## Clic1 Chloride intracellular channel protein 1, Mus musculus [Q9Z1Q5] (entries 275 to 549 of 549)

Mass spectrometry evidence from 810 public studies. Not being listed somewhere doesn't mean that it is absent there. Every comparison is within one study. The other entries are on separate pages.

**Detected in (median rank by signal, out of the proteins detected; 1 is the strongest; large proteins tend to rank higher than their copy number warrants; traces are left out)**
• neural retina | #1300 of 6200 (2 studies, 980 to 1600)
• cecal submucosal edema | #750 of 2100 (1 study)
• CGR8 cells | #1300 of 6000 (1 study)
• cerebellum | #1200 of 4500 (10 studies, middle half 960 to 1300)
• dorsal root ganglion macrophages | #770 of 1900 (1 study)
• heart infarct border zone | #990 of 2900 (1 study)
• brown adipose tissue | #1200 of 4500 (10 studies, middle half 1000 to 1300)
• hippocampal slice culture | #770 of 1800 (1 study)
• cerebrospinal fluid | #820 of 1900 (3 studies, 680 to 970)
• heart left ventricle | #1200 of 4200 (5 studies, 480 to 2500)
• left atrium | #1400 of 5300 (2 studies, 990 to 1700)
• spermatogonia | #1400 of 5900 (2 studies, 1400 to 1500)
• primary hepatocytes | #1300 of 4900 (2 studies, 1200 to 1500)
• heart endothelial cells | #540 of 820 (1 study)
• activated CD4+ T cells | #1300 of 4600 (2 studies, 1100 to 1400)
• liver | #1300 of 4900 (83 studies, middle half 1200 to 1800)
• hepatocellular carcinoma tumor | #640 of 1100 (1 study)
• gonadal white adipose tissue | #620 of 1000 (1 study)
• feces | #620 of 990 (1 study)
• cortical projection neurons | #760 of 1400 (1 study)
• ear dermis | #890 of 2000 (1 study)
• tibialis anterior muscle | #1100 of 3000 (1 study)
• cortical neurons | #1500 of 5200 (6 studies, 670 to 3500)
• intestinal crypts | #1300 of 3800 (2 studies, 1200 to 1300)
• blastocyst | #1400 of 4400 (3 studies, 990 to 2500)
• spinal cord stem cell cultures | #1500 of 4900 (1 study)
• soleus muscle | #1400 of 4500 (6 studies, 720 to 2100)
• back skin dermis | #940 of 1900 (1 study)
• olfactory bulb | #1300 of 3600 (3 studies, 870 to 1800)
• muscle | #1300 of 3500 (1 study)
• brainstem | #1600 of 5000 (2 studies, 1300 to 1800)
• skeletal muscle fibers | #910 of 1600 (2 studies, 660 to 1200)
• retina | #1300 of 3100 (15 studies, middle half 1100 to 1600)
• nucleus accumbens | #1700 of 5400 (1 study)
• cardiomyocytes | #1400 of 3900 (2 studies, 1200 to 1600)
• skeletal muscle | #1400 of 3700 (11 studies, middle half 1100 to 1700)
• lacrimal gland | #920 of 1500 (1 study)
• hippocampal neurons | #2100 of 7300 (2 studies, 500 to 3600)
• suprachiasmatic nucleus | #1000 of 1500 (1 study)
• cortical neurons (Mus musculus with West Nile virus) | #1800 of 4800 (1 study)
• tendon | #1300 of 2300 (1 study)
• mammary xenograft tumor (Homo sapiens with Mus musculus) | #2400 of 8100 (1 study)
• hepatocytes | #2000 of 5300 (4 studies, 1900 to 3400)
• rectus femoris muscle | #1400 of 2700 (1 study)
• cortex | #2000 of 5400 (2 studies, 1200 to 2900)
• midbrain | #2100 of 5100 (1 study)
• spinal cord | #1800 of 3400 (4 studies, 1600 to 2000)
• striatum | #2500 of 6500 (5 studies, 1600 to 4000)
• gastrocnemius muscle | #1900 of 3800 (4 studies, 1600 to 2400)
• brain | #2300 of 5800 (32 studies, middle half 1900 to 3100)
• quadriceps muscle | #2100 of 4700 (2 studies, 2100 to 2200)
• frontal cortex | #2400 of 5400 (2 studies, 2200 to 2600)
• Purkinje cells | #1700 of 2600 (1 study)
• cerebral cortex | #2800 of 6600 (9 studies, middle half 2200 to 3100)
• corpus callosum | #2400 of 5100 (2 studies, 2300 to 2600)
• round spermatids | #2800 of 6100 (2 studies, 1500 to 4000)
• hippocampus | #2700 of 5700 (20 studies, middle half 2200 to 3000)
• dentate gyrus | #2600 of 4700 (1 study)
• prefrontal cortex | #3100 of 6200 (3 studies, 2500 to 3300)
• morula | #2300 of 3300 (1 study)
• thalamus | #4100 of 8800 (1 study)
• mini-oocytes | #3700 of 6000 (1 study)
• hypothalamus | #3900 of 6300 (5 studies, 1800 to 4400)
• spermatocytes | #4700 of 7000 (1 study)

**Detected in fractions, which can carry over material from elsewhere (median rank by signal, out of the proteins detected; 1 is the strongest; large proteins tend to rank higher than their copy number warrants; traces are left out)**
• T-cell blasts, T-cell immunological synaptosomes | #12 of 3300 (1 study)
• T-cell blasts, exosomes | #23 of 3100 (1 study)
• bone marrow neutrophils, neutrophil extracellular traps (Mus musculus with SFTS virus) | #76 of 4200 (1 study)
• bone marrow, cytoplasm | #100 of 7300 (1 study)
• bone marrow neutrophils, neutrophil extracellular traps | #85 of 4600 (1 study)
• embryonic fibroblasts, cytoplasm | #64 of 2000 (1 study)
• C2C12 cells, cytoplasm | #120 of 6900 (1 study)
• small intestinal epithelial cells, cytosol | #110 of 4900 (1 study)
• brain endothelial cells, extracellular vesicles | #120 of 4900 (1 study)
• cytotoxic T cells, extracellular vesicles | #57 of 1100 (2 studies, 15 to 99)
• 4T1 cells, small extracellular vesicles | #110 of 3300 (2 studies, 60 to 160)
• 4T1 cells, big extracellular vesicles | #49 of 620 (1 study)
• hepatic stellate cells, cytosol | #120 of 3100 (1 study)
• 4T1 cells, extracellular vesicles | #81 of 1100 (1 study)
• dermal microvascular endothelial cells, extracellular vesicles | #140 of 3300 (1 study)
• cytotoxic T cells, culture medium | #85 of 1000 (1 study)
• mast cells, secretome | #51 of 340 (1 study)
• mesothelial cells, cytosol | #190 of 4200 (1 study)
• mast cell intracellular traps, secretome | #62 of 440 (1 study)
• astrocytes, culture medium | #180 of 3400 (1 study)
• 9091 pancreatic cancer cells, culture medium | #160 of 2700 (1 study)
• TKE2 cells, extracellular vesicles | #110 of 1200 (1 study)
• cultured cancer cell lines, extracellular vesicles | #130 of 1400 (1 study)
• 67NR cells, extracellular vesicles | #80 of 510 (1 study)
• bone marrow-derived macrophages, culture medium | #130 of 1200 (1 study)
• induced regulatory T cells, cell surface | #200 of 2400 (1 study)
• iKras PDAC cells, RNA-bound proteins (OOPS interface) | #200 of 2200 (1 study)
• T cells, extracellular vesicles | #100 of 620 (1 study)
• dental epithelium, nucleus | #200 of 2000 (1 study)
• Melan-A cells, extracellular vesicles | #130 of 830 (1 study)
• dental epithelium, cytoplasm | #130 of 790 (1 study)
• bone marrow, membranes | #440 of 8500 (1 study)
• K7M2 cells, extracellular vesicles | #130 of 700 (1 study)
• brain microvessels, microvascular fragments | #480 of 9100 (1 study)
• pancreas, extracellular matrix-enriched fraction | #180 of 1200 (1 study)
• iKras PDAC cells, OOPS organic phase | #260 of 2600 (1 study)
• MH-S cells, extracellular vesicles | #340 of 4300 (1 study)
• 4T1 cells, microvesicles | #110 of 460 (1 study)
• RAW264.7 cells, culture medium | #140 of 680 (1 study)
• gonadal white adipocytes, culture medium | #450 of 6900 (1 study)
• embryonic fibroblasts, membranes | #330 of 3700 (1 study)
• C2C12 cells, extracellular vesicles | #130 of 540 (1 study)
• bone marrow-derived macrophages, extracellular vesicles | #160 of 830 (1 study)
• E0771 LM2 cells, plasma membrane | #360 of 3300 (1 study)
• lung, nuclear extract | #530 of 7400 (1 study)
• 8661 pancreatic cancer cells, culture medium | #340 of 2600 (1 study)
• fibroblasts, culture medium | #300 of 1900 (2 studies, 250 to 340)
• pancreatic cancer cells, culture medium | #360 of 2800 (1 study)
• epiblast stem cells, chromatin | #440 of 4000 (1 study)
• kidney, nuclear extract | #610 of 7200 (1 study)
• cortical cultures, culture medium (Mus musculus with Human alphaherpesvirus 1) | #370 of 2600 (1 study)
• primary myoblasts, cytoplasm | #460 of 3800 (1 study)
• bone marrow c-Kit+ cells, culture medium | #240 of 1000 (1 study)
• brain endothelial cells, culture medium | #340 of 2000 (1 study)
• cancer-associated fibroblasts, culture medium | #450 of 3400 (1 study)
• lung, extracellular vesicles | #490 of 3600 (1 study)
• embryonic fibroblasts, culture medium | #380 of 2200 (2 studies, 240 to 520)
• cortical cultures, culture medium | #430 of 2500 (1 study)
• embryonic stem cells, nucleus | #560 of 4200 (1 study)
• frontal cortex, synaptosomes | #480 of 3000 (1 study)
• reprogrammed hepatocytes, culture medium | #370 of 1700 (1 study)
• J774 macrophages, light membranes | #520 of 3100 (1 study)
• hepatocytes, culture medium | #350 of 1400 (1 study)
• small intestinal epithelial cells, membranes | #780 of 6400 (1 study)
• lung, soluble fraction | #430 of 1900 (1 study)
• C2C12 myotubes, culture medium | #340 of 1200 (1 study)
• stem cells, chromatin | #700 of 4300 (1 study)
• lung, insoluble fraction | #490 of 2000 (1 study)
• GT1-7 cells, light organelle pellet | #710 of 3500 (1 study)
• SCLC cells, extracellular vesicles | #610 of 2300 (1 study)
• hepatic stellate cells, membranes | #820 of 3900 (1 study)
• intestinal organoids, mitochondria | #700 of 2700 (1 study)
• GT1-7 cells, mitochondria | #790 of 3400 (1 study)
• early differentiated embryonic stem cells, chromatin | #890 of 4200 (1 study)
• mesothelial cells, membranes | #1100 of 6000 (1 study)
• embryonic stem cells, cytosol | #820 of 3300 (1 study)
• pancreas, soluble fraction | #1000 of 4000 (1 study)
• C2C12 cells, nucleus | #1300 of 5800 (1 study)
• liver, cytoplasm | #1600 of 6600 (1 study)
• pluripotent stem cells, chromatin | #1500 of 5600 (1 study)
• striatum, synaptosomes | #1900 of 7800 (1 study)
• embryonic stem cells, chromatin | #1900 of 7900 (1 study)
• hippocampus, cytosol | #2200 of 7800 (1 study)

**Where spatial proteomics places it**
• cytosol | RAW264.7 cells
• cytoplasm | liver

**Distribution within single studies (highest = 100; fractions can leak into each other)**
• glomerular endothelial cells 100, mesangial cells 31, podocytes 17
• kidney 100, liver 25, brain 18
• thymus 100, spleen 68, lung 37, kidney 6
• blastocyst 100, 8-cell embryo 20, MII oocytes 6
• cerebellum 100, hippocampus 45, cerebral cortex 39
• kidney 100, liver 22, brain 18
• kidney 100, bone marrow 60, spleen 58, large intestine 54, down to brain 5
• paw skin 100, sciatic nerve 73, dorsal root ganglion 37, dorsal spinal cord 12
• fractions of neural stem cells: cytosol 100, whole 42, nucleus 6
• cerebellum 100, olfactory bulb 66, septum 63, hippocampus 28, down to tectum 25
• fractions of 4T1 cells: large extracellular vesicles 100, small extracellular vesicles 79, blebbisomes 78, motile vesicles 60, down to 2800 g pellet 31

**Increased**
• Lactobacillus reuteri lysate vs untreated, day 8 of differentiation, in 3T3-L1 adipocytes differentiated in culture: 1.6-fold (n=4)
• day 17 vs day 15, in amniotic fluid of mouse fetuses: 5.9-fold (n=3)
• high-fat diet vs regular chow diet, 6 months, in aorta of Ldlr-deficient mice: 1.7-fold (n=4)
• rapamycin vs no rapamycin, both with anti-IgM + anti-CD40 + IL-4, in primary B cells from mouse lymph nodes, activated in culture: 1.6-fold (n=3)
• blastocyst vs full-grown oocyte, in blastocysts from C57BL/6J female x PWK/PhJ male mice, cultured in vitro from 8-cell embryos vs full-grown oocytes of C57BL/6J female mice: quantified only in Blastocyst (n=2)
• mTOR inhibitor (2 days) vs normal E4.5, in single pre-implantation mouse embryos: 1.6-fold (n=5)
• mTOR inhibitor (5 days) vs normal E4.5, in single pre-implantation mouse embryos: 2.4-fold (n=4)
• unstable plaque vs healthy plaque-free artery, in carotid artery and aortic vessel segments of ApoE-/- C57BL/6J mice on a high-fat diet after tandem stenosis surgery: 1.7-fold (n=8)
• lysolecithin lesion at 7 dpi vs no injection, in corpus callosum of mice: 4.6-fold (n=4)
• lysolecithin lesion at 14 dpi vs no injection, in corpus callosum of mice: 4.7-fold (n=5)
• PD0325901 only (CHIR99021 withdrawn) for 3 days vs 2iL, in mouse E14Tg2a embryonic stem cells: 1.6-fold (n=3)
• 8 weeks high-fat diet vs 8 weeks regular chow, in epididymal visceral white adipose tissue of mice: 7.3-fold (n=5)
• 4 weeks high-fat diet then 4 weeks chow vs 8 weeks regular chow, in epididymal visceral white adipose tissue of mice: 7.1-fold (n=5)
• Bud23 knockout (Mck-Cre) vs Cre-negative littermate control, in hearts of 26-day-old Bud23 fl/fl mice: 2.4-fold (n=3)
• heterozygous Chchd10 mutant knock-in vs wild type, in heart tissue of mice: 1.6-fold (n=4)
• Rbm20 R636Q knock-in vs wild type, in NP-40 soluble fraction of left ventricles of 14-17 week old mice: 1.3-fold (n=6)
• day 4 neutrophils vs day 0 progenitors, control cells, in neutrophils differentiated from mouse Hoxb8 cells for 4 days vs mouse Hoxb8 cell-derived progenitors, before differentiation: 1.9-fold (n=3)
• chronic hypoxia added to high-fat diet and L-NAME vs high-fat diet and L-NAME alone, in left ventricle of adult mice: 1.5-fold (n=5)
• CCl4 vs olive oil control, in liver of male C57BL/6 mice: 1.5-fold (n=3)
• NRF1 knockout vs control, in liver of adult C57BL/6 mice: 2.5-fold (n=12)
• advanced NASH (fibrotic) vs normal, in liver of mice: 1.7-fold (n=8)
• high-fat diet vs regular chow diet, 6 months, in liver of Ldlr-deficient mice: 1.6-fold (n=6)
• hepatocyte-specific Atg7 knockout vs control, in cytoplasmic fraction of livers from 3-month-old C57BL/6 mice: 1.9-fold
• R3327-5'A cell injection (lung metastases) vs PBS injection, in tumor interstitial fluid from lungs of adult mice: 1.9-fold (n=5)
• 4F mini-oocytes (day 21) vs in vivo fully grown oocytes, in oocyte-like cells (mini-oocytes) induced in culture from mouse embryonic stem cells vs fully grown oocytes collected from ovaries of mice: 1.8-fold (n=3)
• 8F mini-oocytes (day 21) vs in vivo fully grown oocytes, in oocyte-like cells (mini-oocytes) induced in culture from mouse embryonic stem cells vs fully grown oocytes collected from ovaries of mice: 11-fold (n=3)
• postnatal day 10 vs day 5, in oocytes isolated from mouse ovaries: 3.9-fold (n=6)
• cerulein-induced acute pancreatitis vs sham, in pancreas of mice: 2.6-fold (n=6)
• repeated LPS stimulation (LPS-tolerant) vs single LPS stimulation, in serum-free culture medium (secretome) of mouse RAW264.7 macrophages: 1.6-fold (n=4)
• IFN-γ activation vs resting, in phagosomes isolated from RAW264.7 mouse macrophages: 2.5-fold (n=3)
• Maea conditional knockout (Vav1-Cre) vs wild type, in sorted blood reticulocytes of mice: 1.4-fold (n=2)
• AdipoR1 knockout vs wild type, in neural retina of mice: 1.9-fold (n=6)
• Rho P23H/WT retinitis pigmentosa model vs wild type, in retinas of adult C57BL/6J mice: 2.2-fold (n=8)
• rd10 retinal degeneration vs wild type, both dark-reared, in retina of dark-reared C57BL/6J mice at about postnatal day 37: 1.7-fold (n=4)
• Pkp2 conditional knockout vs control, in right ventricle of mice: 2.1-fold (n=5)
• high-fat diet, L-NAME and chronic hypoxia vs standard chow diet, in right ventricle of adult mice: 1.6-fold (n=4)
• chronic hypoxia vs standard chow diet (normoxia), in right ventricle of adult mice: 1.7-fold (n=4)
• chronic hypoxia added to high-fat diet and L-NAME vs high-fat diet and L-NAME alone, in right ventricle of adult mice: 1.6-fold (n=5)
• round spermatids vs late diplotene spermatocytes, in sorted male germ cells from mouse testis: 2.4-fold (n=3)
• imiquimod with vehicle gel vs vehicle gel only, in back skin of adult mice: 1.6-fold (n=6)
• smooth muscle-specific LRP1 knockout vs wild type, in superior mesenteric artery of 14-week-old mice: 3.4-fold (n=4)
• NHWD870 (4 mg/kg, 3 weeks) vs untreated, in testis of six-week-old male C57 mice: 1.5-fold (n=3)

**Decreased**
• low-quality vs standard-quality feeder layer, medium at 6 h, in conditioned medium of lethally irradiated mouse 3T3-J2 fibroblast feeder cells: 2-fold (n=3)
• trametinib plus nintedanib (7 days) vs untreated, in secreted proteins in concentrated culture supernatant of mouse 9091 pancreatic cancer cells: 2.2-fold (n=3)
• LPS + IL-4 stimulation vs naive, in primary B cells from mouse lymph nodes, activated in culture: 1.8-fold (n=3)
• activated vs naive, in primary B cells from mouse lymph nodes: 1.8-fold (n=3)
• LPS and IL-4 (24 h) vs naive, in CD19+ B cells sorted from lymph nodes of adult C57BL/6 mice: 1.5-fold (n=3)
• anti-CD40 + IL-4 (40 h) vs naive, in B cells purified from lymph nodes of adult C57BL/6 mice: 1.9-fold (n=3)
• anti-IgM (40 h) vs naive, in B cells purified from lymph nodes of adult C57BL/6 mice: 1.5-fold (n=3)
• anti-IgM + anti-CD40 (40 h) vs naive, in B cells purified from lymph nodes of adult C57BL/6 mice: 2.1-fold (n=3)
• anti-IgM + anti-CD40 + IL-4 (40 h) vs naive, in B cells purified from lymph nodes of adult C57BL/6 mice: 2.3-fold (n=3)
• anti-IgM + IL-4 (40 h) vs naive, in B cells purified from lymph nodes of adult C57BL/6 mice: 2.3-fold (n=3)
• 4 weeks vs 1 week of age, in brain of C57BL/6J mice: 1.7-fold (n=9)
• CD3/CD28 activation for 24 h vs non-stimulated, empty vector, in primary CD4+ T cells from mice transduced with an empty vector: 1.7-fold (n=4)
• CD3/CD28 activation for 48 h vs non-stimulated, empty vector, in primary CD4+ T cells from mice transduced with an empty vector: 2.2-fold (n=4)
• CD3/CD28 stimulation for 48 h vs not stimulated, Foxk1 knockout, in CD8+ T cells from wild-type mice: 2.2-fold (n=4)
• DSS colitis day 80 vs healthy, in decellularized extracellular matrix of colon from mice: 3.8-fold (n=5)
• wild-type C. rodentium-attached cells (6 dpi) vs uninfected, in EpCAM+ colonic epithelial cells sorted from distal colon of C57BL/6 mice: 2.5-fold (n=3)
• CRM12 C. rodentium-attached cells (6 dpi) vs uninfected, in EpCAM+ colonic epithelial cells sorted from distal colon of C57BL/6 mice: 2.6-fold (n=3)
• C. rodentium-attached vs non-attached cells, wild-type infection at 6 dpi, in EpCAM+ colonic epithelial cells sorted from distal colon of C57BL/6 mice: 1.5-fold (n=3)
• C. rodentium-attached vs non-attached cells, CRM12 infection at 6 dpi, in EpCAM+ colonic epithelial cells sorted from distal colon of C57BL/6 mice: 1.7-fold (n=3)
• CYLD-deficient vs wild-type, day 4 of reprogramming, in mouse embryonic fibroblasts and early iPSC colonies during reprogramming with Yamanaka factors: 2-fold (n=3)
• 48 h of epiblast-like cell induction vs untreated, in mouse embryonic stem cells (E14TG2a) differentiated towards epiblast-like cells: 1.6-fold (n=4)
• epiblast-like stem cells (72 h) vs 2iL ground state, in mouse E14Tg2a embryonic stem cells: 1.9-fold (n=3)
• 2iL to serum/LIF for 3 days vs 2iL, in mouse E14Tg2a embryonic stem cells: 2.6-fold (n=3)
• 48 h vs 0 h, in mouse embryonic stem cell-derived gastruloids: 1.9-fold (n=3)
• wild-type Citrobacter rodentium infection vs uninfected, in intestinal epithelial cells isolated from the colon of mice: 1.5-fold (n=2)
• NPLC0393 vs no NPLC0393, both with CCl4, in liver of male C57BL/6 mice: 1.3-fold (n=3)
• 4 weeks vs 1 week of age, in liver of C57BL/6J mice: 1.8-fold (n=10)
• osmotic stress (sucrose 450 mosm/L, 24 h) vs control medium, both mock transfected, in mouse embryonic fibroblast (MEF) cells: 1.5-fold (n=5)
• osmotic stress (sucrose 450 mosm/L, 24 h) vs control medium, both Bpgm knockdown, in mouse embryonic fibroblast (MEF) cells: 1.6-fold (n=5)
• 24 h activation with anti-CD3/CD28 vs resting, young mice, in naive CD4+ T cells purified from spleens of mice: 1.7-fold (n=3)
• P0 vs E17, in neocortex lysate of CD-1 mice: 1.5-fold (n=3)
• early diplotene vs late pachytene spermatocytes, in sorted male germ cells from mouse testis: 2.1-fold (n=3)

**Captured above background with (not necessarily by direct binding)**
• TurboID-expressing cells vs untransduced cells, both with biotin and PBS, in streptavidin pull-downs of biotinylated proteins from BV-2 mouse microglia expressing TurboID alone vs streptavidin pull-downs of biotinylated proteins from untransduced BV-2 mouse microglia: 3.1-fold (n=3)
• 10 µM sterculic acid vs vehicle, no LPS, in streptavidin pull-downs of biotin-tetrazine clicked proteins from mouse DC2.4 dendritic cells: 2.4-fold (n=3)
• 10 µM sterculic acid vs vehicle, both after 100 ng/mL LPS for 24 h, in streptavidin pull-downs of biotin-tetrazine clicked proteins from mouse DC2.4 dendritic cells: 2.4-fold (n=3)
• anti-GR pull-down vs IgG pull-down, in wild-type cells, in anti-GR ChIP pull-downs from mouse embryonic fibroblasts: 2.4-fold (n=3)
• HDAC1-FLAG pull-down vs control pull-down, in anti-FLAG pull-downs from mouse embryonic fibroblasts: 2.2-fold (n=4)
• HDAC6 pull-down in wild-type vs HDAC6 knockout cells, both treated with cytochalasin D, in anti-HDAC6 pull-downs from mouse fibroblast cells: 4.7-fold (n=3)
• APEX2-CCNF biotinylation with biotin-phenol vs without biotin-phenol, in streptavidin pull-downs from mouse N2a cells stably expressing myc-APEX2-CCNF: 3.5-fold (n=3)

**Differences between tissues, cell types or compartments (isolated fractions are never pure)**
• MoVes vs large EVs, in extracellular vesicles from mouse 4T1 breast cancer cells: 1.9-fold lower (n=3)
• isolated brain endothelial cells vs full brain tissue, in Mus musculus: 9.1-fold higher (n=4)
• cerebellum vs hippocampus, males, in Mus musculus synaptic membranes: 5.8-fold higher (n=4)
• cerebellum vs frontal cortex, in Mus musculus: 3.4-fold higher (n=8)
• tuft cells vs secretory progenitors and deep crypt secretory cells, in Mus musculus: 2.2-fold higher (n=3)
• GFP-positive interneurons vs GFP-negative cells, both from sham mice, in Mus musculus: 4.5-fold lower (n=6)
• GFP-positive interneurons vs GFP-negative cells, both sham, in Mus musculus: 6-fold lower (n=6)
• dorsal spinal cord vs dorsal root ganglia, in Mus musculus: 3-fold lower (n=6)
• BFP-positive vs reporter-negative cells, in FACS-sorted cells from mouse embryonic stem cell-derived gastruloids: 2.1-fold lower (n=3)
• kidney vs brain, in Mus musculus: 5.4-fold higher (n=2)
• kidney vs brain, in Mus musculus: 5.3-fold higher (n=2)
• kidney vs liver, ZT4, in Mus musculus nuclear extract: 9.2-fold higher (n=3)
• kidney vs liver, ZT7, in Mus musculus nuclear extract: 10-fold higher (n=3)
• kidney vs liver, ZT10, in Mus musculus nuclear extract: 7-fold higher (n=3)
• liver vs kidney, in Mus musculus: 1.4-fold lower (n=4)
• lung vs kidney, in Mus musculus: 4.6-fold higher (n=3)
• lung vs liver, in Mus musculus membranes: 5.7-fold higher (n=3)
• lung vs liver, ZT7, in Mus musculus nuclear extract: 13-fold higher (n=3)
• lung vs liver, ZT10, in Mus musculus nuclear extract: 4.5-fold higher (n=3)
• mesangial cells vs endothelial cells, in Mus musculus: 3.2-fold lower (n=5)
• nucleus vs whole cell input, in mouse neural stem cells: 7.4-fold lower (n=4)
• nucleus vs cytosol, in mouse neural stem cells: 18-fold lower (n=4)
• sorted mast cells vs total peritoneal exudate cells, in Mus musculus: 2.2-fold higher (n=6)
• podocytes vs endothelial cells, in Mus musculus: 5.9-fold lower (n=5)
• preCFU-E vs preMegE, both wild type, in Mus musculus: 1.6-fold lower (n=3)
• epithelial cell-enriched fraction vs whole jejunum tissue, in Mus musculus: 1.6-fold lower (n=9)
• TIS vs parental cell lysate, in Mus musculus T-cell blasts: 18-fold higher (n=3)
• exosomes vs parental cell lysate, in Mus musculus T-cell blasts: 20-fold higher (n=3)
• TIS vs parental cell lysate, in Mus musculus T-cell blasts: 16-fold higher (n=3)
• exosomes vs parental cell lysate, in Mus musculus T-cell blasts: 7.7-fold higher (n=3)

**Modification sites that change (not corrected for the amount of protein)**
• S156 phosphorylation (Q9Z1Q5): day 3 vs day 1 after plating, Erk1 R84H, in mouse NIH3T3 cell clones stably expressing human Erk1: 2.2-fold higher (n=3)
• S211 phosphorylation (Q9Z1Q5): EPO vs untreated, wild-type JAK2, in mouse Ba/F3 pro-B cells expressing JAK2: 2.2-fold higher (n=4)
• S211 phosphorylation (Q9Z1Q5): ruxolitinib and EPO vs EPO alone, wild-type JAK2, in mouse Ba/F3 pro-B cells expressing JAK2: 8.5-fold lower (n=4)
• S211 phosphorylation (Q9Z1Q5): 32 °C vs 37 °C, both in 350 mOsm/l medium, in quiescent primary lung fibroblasts from mice, grown to confluence in culture: 2.2-fold lower (n=2)